Title: EXL1, Protein EXORDIUM-like 1 in Arabidopsis thaliana

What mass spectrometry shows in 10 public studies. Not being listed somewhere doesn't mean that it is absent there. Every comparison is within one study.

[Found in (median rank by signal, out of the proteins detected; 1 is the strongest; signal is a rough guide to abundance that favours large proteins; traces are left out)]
cultured cells | no. 2700 of 5100 (2 studies, 1900 to 3400)
whole plant | no. 4400 of 7500 (2 studies, 2700 to 6100)
seedling | no. 4400 of 6800 (1 study)
seed | no. 5200 of 7800 (1 study)

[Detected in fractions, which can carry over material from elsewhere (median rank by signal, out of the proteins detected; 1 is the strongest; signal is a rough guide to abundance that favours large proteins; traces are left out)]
seed, polysomes | no. 1500 of 6400 (1 study)

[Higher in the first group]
phosphite vs phosphate-starved — Arabidopsis thaliana suspension cell cultures — 1.5x (n=4)
cold acclimation vs non-acclimated — apoplastic cell wall-associated proteins extracted with CaCl2 from rosettes of Arabidopsis thaliana accession Col-0 — 2.3x (n=4)
Cvi-0 vs Col-0, imbibed seeds, monosomal fraction — seeds of Arabidopsis thaliana accession Cvi-0 vs seeds of Arabidopsis thaliana accession Col-0 — 3.1x (n=3)
Cvi-0 vs Col-0, imbibed seeds, polysomal fraction — seeds of Arabidopsis thaliana accession Cvi-0 vs seeds of Arabidopsis thaliana accession Col-0 — 2.3x (n=3)
clpc1 mutant vs wild type — seedlings of Arabidopsis thaliana Col-0 — 2.6x (n=3)
gun1-101 clpc1 double mutant (20 days) vs wild type (11 days) — seedlings of Arabidopsis thaliana Col-0 — 2.7x (n=3)

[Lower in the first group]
90 min twilight vs 0 min twilight in wild type — rosettes of Arabidopsis thaliana Col-0 plants grown in 12 h light/12 h dark — 2.2x (n=4)
imbibed (48 h) vs after-ripened seeds, monosomal fraction — seeds of Arabidopsis thaliana accession Cvi-0 — 2.4x (n=3)